Four and a half LIM domains 1 (FHL1), Sus scrofa

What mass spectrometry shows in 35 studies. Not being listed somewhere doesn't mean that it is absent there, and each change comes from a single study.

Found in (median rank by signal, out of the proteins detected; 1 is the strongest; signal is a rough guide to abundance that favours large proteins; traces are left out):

longissimus dorsi muscle  #35 of 5100 (1 study)
skeletal muscle  #36 of 1900 (2 studies, 27 to 46)
lung lower lobe  #91 of 3200 (1 study)
lung upper lobe  #120 of 2900 (1 study)
lung  #180 of 4600 (1 study)
left ventricle  #190 of 5000 (1 study)
lung  #200 of 4200 (2 studies, 93 to 310)
sperm  #130 of 1700 (1 study)
sperm  #130 of 1500 (2 studies, 98 to 160)
cerebral cortex  #240 of 4600 (1 study)
left atrium  #260 of 5200 (1 study)
right ventricle  #270 of 5000 (1 study)
airway leukocytes  #220 of 2400 (1 study)
right atrium  #350 of 5200 (1 study)
jejunum (Sus scrofa domesticus with Porcine epidemic diarrhea virus)  #230 of 1300 (1 study)
jejunum  #260 of 1300 (1 study)
heart  #380 of 2400 (1 study)
heart left ventricle  #390 of 2400 (2 studies, 170 to 600)
skeletal muscle  #230 of 780 (1 study)
blood plasma  #290 of 1000 (1 study)
fermented sausage (Sus scrofa with Lactococcus lactis)  #520 of 1900 (1 study)
oocytes  #610 of 1700 (1 study)
breast  #750 of 2200 (1 study)
caudate nucleus  #1400 of 5100 (1 study)
distal colon  #1200 of 3200 (1 study)
granulosa cells  #1400 of 3700 (2 studies, 1300 to 1500)
pituitary gland  #1900 of 6400 (1 study)
proximal colon  #1400 of 3500 (1 study)
kidney  #1600 of 3300 (1 study)
cecum  #1700 of 3500 (1 study)
liver  #2800 of 5600 (1 study)
pancreas  #3300 of 6500 (2 studies, 3200 to 3500)
endometrium  #3000 of 5100 (1 study)
anterior pituitary cells  #3400 of 6400 (1 study)
pancreatic ductal organoids  #5000 of 8300 (1 study)

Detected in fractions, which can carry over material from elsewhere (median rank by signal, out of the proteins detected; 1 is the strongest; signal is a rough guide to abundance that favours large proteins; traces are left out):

stomach, decellularized extracellular matrix  #28 of 310 (1 study)
esophagus, decellularized extracellular matrix  #25 of 93 (1 study)
small intestine, decellularized extracellular matrix  #54 of 320 (1 study)
heart, extracellular matrix  #130 of 530 (1 study)
gastric parietal cells, tubulovesicles  #390 of 2400 (1 study)
seminal plasma, extracellular vesicles  #380 of 1800 (1 study)
gastric parietal cells, stimulation-associated vesicles  #480 of 2400 (1 study)

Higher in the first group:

liver of 3-day-old wild-type piglets | born to hyperglycemic mothers vs born to normoglycemic mothers | 1.6-fold (n=9)
longissimus dorsi muscle of large-body Lijiang pigs | 6 months vs 0 months old, large-body Lijiang pigs | 2.5-fold (n=3)

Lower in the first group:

lung biopsies of anaesthetised Yorkshire pigs | endpoint after lavage and harmful ventilation vs before injury | 4.3-fold (n=2)